# CELE_R02F11.3 Cation efflux protein cytoplasmic domain-containing protein in Caenorhabditis elegans

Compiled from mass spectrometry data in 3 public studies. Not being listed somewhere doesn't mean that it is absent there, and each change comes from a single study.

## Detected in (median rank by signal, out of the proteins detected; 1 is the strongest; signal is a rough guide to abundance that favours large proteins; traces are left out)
young adult | rank 3300 of 5400 (1 study)
whole organism | rank 3500 of 5300 (1 study)

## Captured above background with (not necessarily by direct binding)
streptavidin pull-downs of biotinylated proteins from whole L4/young adult Caenorhabditis elegans MP3 strain; SUTU-7::TurboID pull-down vs SEC-61.B TurboID control: quantified only in SUTU-7 bait (n=3)